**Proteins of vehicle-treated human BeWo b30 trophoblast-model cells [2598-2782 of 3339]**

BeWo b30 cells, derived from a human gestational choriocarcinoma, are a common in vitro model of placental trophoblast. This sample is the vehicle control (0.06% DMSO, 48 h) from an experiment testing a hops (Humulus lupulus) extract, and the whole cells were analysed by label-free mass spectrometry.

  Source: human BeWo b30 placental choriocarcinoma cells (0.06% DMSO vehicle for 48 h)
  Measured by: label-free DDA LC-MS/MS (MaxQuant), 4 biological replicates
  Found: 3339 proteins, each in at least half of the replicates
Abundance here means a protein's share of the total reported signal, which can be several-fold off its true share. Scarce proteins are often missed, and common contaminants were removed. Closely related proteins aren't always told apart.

SEPTIN6 (Septin-6) [Q14141]: 9.1 ppm; STRN3 (Striatin-3) [Q13033]: 9 ppm; ZNF148 (Zinc finger protein 148) [Q9UQR1]: 9 ppm; CRIP2 (Cysteine-rich protein 2) [P52943]: 9 ppm, detected in 3 of 4; EHBP1 (EH domain-binding protein 1) [Q8NDI1]: 9 ppm; C12orf57 (Protein C10) [Q99622]: 9 ppm; C1orf50 (Uncharacterized protein C1orf50) [Q9BV19]: 9 ppm, detected in 3 of 4; PALM3 (Paralemmin-3) [A6NDB9]: 9 ppm; PICALM (Phosphatidylinositol-binding clathrin assembly protein) [Q13492]: 9 ppm; IMPA2 (Inositol monophosphatase 2) [O14732]: 8.9 ppm; RAB35 (Ras-related protein Rab-35) [Q15286]: 8.9 ppm; ABHD14B (Putative protein-lysine deacylase ABHD14B) [Q96IU4]: 8.9 ppm; STX17 (Syntaxin-17) [P56962]: 8.9 ppm, detected in 3 of 4; DHX16 (Pre-mRNA-splicing factor ATP-dependent RNA helicase DHX16) [O60231]: 8.9 ppm; AXIN1 (Axin-1) [O15169]: 8.9 ppm; HAT1 (Histone acetyltransferase type B catalytic subunit) [O14929]: 8.9 ppm, detected in 3 of 4; ANKLE2 (Ankyrin repeat and LEM domain-containing protein 2) [Q86XL3]: 8.9 ppm; SPAG5 (Sperm-associated antigen 5) [Q96R06]: 8.9 ppm; STK4 (Serine/threonine-protein kinase 4) [Q13043]: 8.8 ppm, detected in 3 of 4; SCRN2 (Secernin-2) [Q96FV2]: 8.8 ppm; COQ9 (Ubiquinone biosynthesis protein COQ9, mitochondrial) [O75208]: 8.8 ppm; ISCA1 (Iron-sulfur cluster assembly 1 homolog, mitochondrial) [Q9BUE6]: 8.7 ppm; MYEF2 (Myelin expression factor 2) [Q9P2K5]: 8.7 ppm, detected in 2 of 4; MTREX (Exosome RNA helicase MTR4) [P42285]: 8.7 ppm; H2BC26 (Histone H2B type 3-B) [Q8N257]: 8.7 ppm, detected in 2 of 4; VPS37B (Vacuolar protein sorting-associated protein 37B) [Q9H9H4]: 8.7 ppm.
GGA3 (ADP-ribosylation factor-binding protein GGA3) [Q9NZ52]: 8.7 ppm; RHOG (Rho-related GTP-binding protein RhoG) [P84095]: 8.7 ppm, detected in 3 of 4; OAT (Ornithine aminotransferase, mitochondrial) [P04181]: 8.6 ppm; BLMH (Bleomycin hydrolase) [Q13867]: 8.6 ppm, detected in 3 of 4; IGF2BP2 (Insulin-like growth factor 2 mRNA-binding protein 2) [Q9Y6M1]: 8.6 ppm; CEBPZ (CCAAT/enhancer-binding protein zeta) [Q03701]: 8.6 ppm; EIF3H (Eukaryotic translation initiation factor 3 subunit H) [O15372]: 8.6 ppm; AIFM1 (Apoptosis-inducing factor 1, mitochondrial) [O95831]: 8.6 ppm; SUCLA2 (Succinate--CoA ligase [ADP-forming] subunit beta, mitochondrial) [Q9P2R7]: 8.6 ppm, detected in 3 of 4; NRBF2 (Nuclear receptor-binding factor 2) [Q96F24]: 8.6 ppm; PPAT (Amidophosphoribosyltransferase) [Q06203]: 8.6 ppm, detected in 2 of 4; PPME1 (Protein phosphatase methylesterase 1) [Q9Y570]: 8.5 ppm; KAT7 (Histone acetyltransferase KAT7) [O95251]: 8.5 ppm; ARL2BP (ADP-ribosylation factor-like protein 2-binding protein) [Q9Y2Y0]: 8.5 ppm; PPP1R12C (Protein phosphatase 1 regulatory subunit 12C) [Q9BZL4]: 8.5 ppm; SP1 (Transcription factor Sp1) [P08047]: 8.5 ppm; CENPH (Centromere protein H) [Q9H3R5]: 8.5 ppm; PHF23 (PHD finger protein 23) [Q9BUL5]: 8.5 ppm; SZRD1 (SUZ RNA-binding domain-containing) [Q7Z422]: 8.4 ppm, detected in 3 of 4; APP (Amyloid-beta precursor protein) [P05067]: 8.4 ppm; OPA1 (Dynamin-like GTPase OPA1, mitochondrial) [O60313]: 8.4 ppm; MEMO1 (Protein MEMO1) [Q9Y316]: 8.4 ppm; WDR44 (WD repeat-containing protein 44) [Q5JSH3]: 8.4 ppm; BCL2L12 (Bcl-2-like protein 12) [Q9HB09]: 8.3 ppm, detected in 3 of 4; GTF3C3 (General transcription factor 3C polypeptide 3) [Q9Y5Q9]: 8.3 ppm; GOLGA1 (Golgin subfamily A member 1) [Q92805]: 8.3 ppm.
FNTA (Protein farnesyltransferase/geranylgeranyltransferase type-1 subunit alpha) [P49354]: 8.3 ppm; MARS1 (Methionine--tRNA ligase, cytoplasmic) [P56192]: 8.3 ppm; SPAST (Spastin) [Q9UBP0]: 8.3 ppm; TAF4 (Transcription initiation factor TFIID subunit 4) [O00268]: 8.3 ppm; FLOT2 (Flotillin-2) [Q14254]: 8.2 ppm; KAT8 (Histone acetyltransferase KAT8) [Q9H7Z6]: 8.2 ppm; EMC2 (ER membrane protein complex subunit 2) [Q15006]: 8.2 ppm; WWTR1 (WW domain-containing transcription regulator protein 1) [Q9GZV5]: 8.2 ppm; MAPK1 (Mitogen-activated protein kinase 1) [P28482]: 8.2 ppm; ERVH48-1 (Suppressyn) [M5A8F1]: 8.2 ppm; GSTM3 (Glutathione S-transferase Mu 3) [P21266]: 8.1 ppm; POGZ (Pogo transposable element with ZNF domain) [Q7Z3K3]: 8.1 ppm; NSMCE2 (E3 SUMO-protein ligase NSE2) [Q96MF7]: 8.1 ppm; DSN1 (Kinetochore-associated protein DSN1 homolog) [Q9H410]: 8.1 ppm; PDLIM2 (PDZ and LIM domain protein 2) [Q96JY6]: 8.1 ppm, detected in 3 of 4; ESYT1 (Extended synaptotagmin-1) [Q9BSJ8]: 8 ppm; PABIR1 (PPP2R1A-PPP2R2A-interacting phosphatase regulator 1) [Q96E09]: 8 ppm; GTF2E1 (General transcription factor IIE subunit 1) [P29083]: 8 ppm, detected in 3 of 4; NOMO1 (BOS complex subunit NOMO1) [Q15155]: 8 ppm; AAGAB (Alpha- and gamma-adaptin-binding protein p34) [Q6PD74]: 8 ppm; SYMPK (Symplekin) [Q92797]: 8 ppm, detected in 3 of 4; HAUS8 (HAUS augmin-like complex subunit 8) [Q9BT25]: 7.9 ppm, detected in 2 of 4; DNAAF2 (Protein kintoun) [Q9NVR5]: 7.9 ppm; MED20 (Mediator of RNA polymerase II transcription subunit 20) [Q9H944]: 7.9 ppm; VAT1 (Synaptic vesicle membrane protein VAT-1 homolog) [Q99536]: 7.9 ppm, detected in 3 of 4; PRR15 (Proline-rich protein 15) [Q8IV56]: 7.9 ppm, detected in 3 of 4.
SMAD4 (Mothers against decapentaplegic homolog 4) [Q13485]: 7.8 ppm; KDM1A (Lysine-specific histone demethylase 1A) [O60341]: 7.8 ppm; ITGB5 (Integrin beta-5) [P18084]: 7.8 ppm; GMEB2 (Glucocorticoid modulatory element-binding protein 2) [Q9UKD1]: 7.8 ppm, detected in 3 of 4; SVIP (Small VCP/p97-interacting protein) [Q8NHG7]: 7.8 ppm, detected in 3 of 4; MCAM (Cell surface glycoprotein MUC18) [P43121]: 7.8 ppm; CAAP1 (Caspase activity and apoptosis inhibitor 1) [Q9H8G2]: 7.8 ppm; POMK (Protein O-mannose kinase) [Q9H5K3]: 7.8 ppm; KIF2A (Kinesin-like protein KIF2A) [O00139]: 7.7 ppm, detected in 3 of 4; HEBP1 (Heme-binding protein 1) [Q9NRV9]: 7.7 ppm, detected in 3 of 4; SLX9 (Ribosome biogenesis protein SLX9 homolog) [Q9NSI2]: 7.7 ppm; SLC12A2 (Solute carrier family 12 member 2) [P55011]: 7.7 ppm; ARHGEF1 (Rho guanine nucleotide exchange factor 1) [Q92888]: 7.7 ppm; PHC1 (Polyhomeotic-like protein 1) [P78364]: 7.7 ppm, detected in 3 of 4; LSM14B (Protein LSM14 homolog B) [Q9BX40]: 7.7 ppm; CDC42BPB (Serine/threonine-protein kinase MRCK beta) [Q9Y5S2]: 7.6 ppm; PHB2 (Prohibitin-2) [Q99623]: 7.6 ppm; MAZ (Myc-associated zinc finger protein) [P56270]: 7.6 ppm; AFTPH (Aftiphilin) [Q6ULP2]: 7.6 ppm; ERGIC3 (Endoplasmic reticulum-Golgi intermediate compartment protein 3) [Q9Y282]: 7.6 ppm; MORF4L1 (Mortality factor 4-like protein 1) [Q9UBU8]: 7.6 ppm; DUSP11 (RNA/RNP complex-1-interacting phosphatase) [O75319]: 7.6 ppm; ARHGEF5 (Rho guanine nucleotide exchange factor 5) [Q12774]: 7.6 ppm; CPSF7 (Cleavage and polyadenylation specificity factor subunit 7) [Q8N684]: 7.6 ppm; OTUD5 (OTU domain-containing protein 5) [Q96G74]: 7.6 ppm; RANBP9 (Ran-binding protein 9) [Q96S59]: 7.5 ppm, detected in 3 of 4.
ATP5F1C (ATP synthase F(1) complex subunit gamma, mitochondrial) [P36542]: 7.5 ppm; MALSU1 (Mitochondrial assembly of ribosomal large subunit protein 1) [Q96EH3]: 7.5 ppm; TECR (Very-long-chain enoyl-CoA reductase) [Q9NZ01]: 7.5 ppm, detected in 3 of 4; ASCC2 (Activating signal cointegrator 1 complex subunit 2) [Q9H1I8]: 7.4 ppm; VPS72 (Vacuolar protein sorting-associated protein 72 homolog) [Q15906]: 7.4 ppm, detected in 3 of 4; RBM4B (RNA-binding protein 4B) [Q9BQ04]: 7.4 ppm; MYDGF (Myeloid-derived growth factor) [Q969H8]: 7.4 ppm; NENF (Neudesin) [Q9UMX5]: 7.4 ppm; LIMCH1 (LIM and calponin homology domains-containing protein 1) [Q9UPQ0]: 7.4 ppm; COMMD6 (COMM domain-containing protein 6) [Q7Z4G1]: 7.4 ppm, detected in 3 of 4; SAR1B (Small COPII coat GTPase SAR1B) [Q9Y6B6]: 7.3 ppm; POLR3G (DNA-directed RNA polymerase III subunit RPC7) [O15318]: 7.3 ppm; GRWD1 (Glutamate-rich WD repeat-containing protein 1) [Q9BQ67]: 7.3 ppm; COL4A5 (Collagen alpha-5(IV) chain) [P29400]: 7.3 ppm, detected in 3 of 4; RCN3 (Reticulocalbin-3) [Q96D15]: 7.3 ppm, detected in 3 of 4; PRPS1 (Ribose-phosphate pyrophosphokinase 1) [P60891]: 7.2 ppm, detected in 2 of 4; ANKRD17 (Ankyrin repeat domain-containing protein 17) [O75179]: 7.2 ppm; DOP1A (Protein DOP1A) [Q5JWR5]: 7.2 ppm, detected in 3 of 4; ATP5MG (ATP synthase F(0) complex subunit g, mitochondrial) [O75964]: 7.2 ppm; IFI35 (Interferon-induced 35 kDa protein) [P80217]: 7.2 ppm; FAM98C (Protein FAM98C) [Q17RN3]: 7.2 ppm, detected in 3 of 4; MIEF1 (Mitochondrial ribosome and complex I assembly factor AltMIEF1) [L0R8F8]: 7.1 ppm, detected in 3 of 4; LNPEP (Leucyl-cystinyl aminopeptidase) [Q9UIQ6]: 7.1 ppm, detected in 3 of 4; FAF2 (FAS-associated factor 2) [Q96CS3]: 7.1 ppm; HMG20B (SWI/SNF-related matrix-associated actin-dependent regulator of chromatin subfamily E member 1-related) [Q9P0W2]: 7.1 ppm; SUPT16H (FACT complex subunit SPT16) [Q9Y5B9]: 7.1 ppm, detected in 3 of 4.
COPS5 (COP9 signalosome complex subunit 5) [Q92905]: 7 ppm; TFIP11 (Tuftelin-interacting protein 11) [Q9UBB9]: 7 ppm, detected in 3 of 4; BCAR1 (Breast cancer anti-estrogen resistance protein 1) [P56945]: 7 ppm; MAP2K2 (Dual specificity mitogen-activated protein kinase kinase 2) [P36507]: 7 ppm; TAF8 (Transcription initiation factor TFIID subunit 8) [Q7Z7C8]: 7 ppm, detected in 3 of 4; AHCYL1 (S-adenosylhomocysteine hydrolase-like protein 1) [O43865]: 7 ppm; MRPS21 (Small ribosomal subunit protein bS21m) [P82921]: 7 ppm; PUS1 (Pseudouridylate synthase 1 homolog) [Q9Y606]: 7 ppm, detected in 3 of 4; NCOA1 (Nuclear receptor coactivator 1) [Q15788]: 6.9 ppm; TRIOBP (TRIO and F-actin-binding protein) [Q9H2D6]: 6.9 ppm; PSMB3 (Proteasome subunit beta type-3) [P49720]: 6.9 ppm, detected in 3 of 4; UBL7 (Ubiquitin-like protein 7) [Q96S82]: 6.9 ppm; RCC2 (Protein RCC2) [Q9P258]: 6.9 ppm; BLOC1S3 (Biogenesis of lysosome-related organelles complex 1 subunit 3) [Q6QNY0]: 6.9 ppm; FRMD4A (FERM domain-containing protein 4A) [Q9P2Q2]: 6.9 ppm; MGME1 (Mitochondrial genome maintenance exonuclease 1) [Q9BQP7]: 6.9 ppm; CHD7 (Chromodomain-helicase-DNA-binding protein 7) [Q9P2D1]: 6.9 ppm, detected in 3 of 4; GOLIM4 (Golgi integral membrane protein 4) [O00461]: 6.8 ppm; WDR89 (WD repeat-containing protein 89) [Q96FK6]: 6.8 ppm; NEMF (Ribosome quality control complex subunit NEMF) [O60524]: 6.8 ppm, detected in 3 of 4; TSC22D2 (TSC22 domain family protein 2) [O75157]: 6.8 ppm; EDEM3 (ER degradation-enhancing alpha-mannosidase-like protein 3) [Q9BZQ6]: 6.8 ppm, detected in 3 of 4; KNL1 (Outer kinetochore KNL1 complex subunit KNL1) [Q8NG31]: 6.8 ppm; GLUL (Glutamine synthetase) [P15104]: 6.8 ppm; DNAJC1 (DnaJ homolog subfamily C member 1) [Q96KC8]: 6.8 ppm; SYNE1 (Nesprin-1) [Q8NF91]: 6.8 ppm, detected in 3 of 4.
PATL1 (Protein PAT1 homolog 1) [Q86TB9]: 6.8 ppm; DTNBP1 (Dysbindin) [Q96EV8]: 6.8 ppm; CPT2 (Carnitine O-palmitoyltransferase 2, mitochondrial) [P23786]: 6.8 ppm, detected in 3 of 4; LARP4B (La-related protein 4B) [Q92615]: 6.8 ppm; B4GALT1 (Beta-1,4-galactosyltransferase 1) [P15291]: 6.7 ppm; SLC38A10 (Solute carrier family 38 member 10) [Q9HBR0]: 6.7 ppm; NVL (Nuclear valosin-containing protein-like) [O15381]: 6.7 ppm, detected in 3 of 4; POLD3 (DNA polymerase delta subunit 3) [Q15054]: 6.7 ppm; ECPAS (Proteasome adapter and scaffold protein ECM29) [Q5VYK3]: 6.7 ppm; MEPCE (7SK snRNA methylphosphate capping enzyme) [Q7L2J0]: 6.7 ppm, detected in 3 of 4; BCKDHA (2-oxoisovalerate dehydrogenase subunit alpha, mitochondrial) [P12694]: 6.7 ppm; EFNA1 (Ephrin-A1) [P20827]: 6.7 ppm; DLG3 (Disks large homolog 3) [Q92796]: 6.7 ppm, detected in 3 of 4; DES (Desmin) [P17661]: 6.6 ppm, detected in 2 of 4; PPIC (Peptidyl-prolyl cis-trans isomerase C) [P45877]: 6.6 ppm; TAF7 (Transcription initiation factor TFIID subunit 7) [Q15545]: 6.6 ppm; HSPA13 (Heat shock 70 kDa protein 13) [P48723]: 6.6 ppm, detected in 2 of 4; GPX8 (Probable glutathione peroxidase 8) [Q8TED1]: 6.6 ppm; HTRA2 (Serine protease HTRA2, mitochondrial) [O43464]: 6.5 ppm; TRIP4 (Activating signal cointegrator 1) [Q15650]: 6.5 ppm; NOP53 (Ribosome biogenesis protein NOP53) [Q9NZM5]: 6.5 ppm, detected in 3 of 4; STK10 (Serine/threonine-protein kinase 10) [O94804]: 6.5 ppm; GATB (Glutamyl-tRNA(Gln) amidotransferase subunit B, mitochondrial) [O75879]: 6.4 ppm; DDA1 (DET1- and DDB1-associated protein 1) [Q9BW61]: 6.4 ppm, detected in 3 of 4; INPPL1 (Phosphatidylinositol 3,4,5-trisphosphate 5-phosphatase 2) [O15357]: 6.4 ppm, detected in 3 of 4; DNMT3L (DNA (cytosine-5)-methyltransferase 3-like) [Q9UJW3]: 6.4 ppm.
RAD51AP1 (RAD51-associated protein 1) [Q96B01]: 6.3 ppm; FLNC (Filamin-C) [Q14315]: 6.3 ppm, detected in 3 of 4; PPM1F (Protein phosphatase 1F) [P49593]: 6.3 ppm.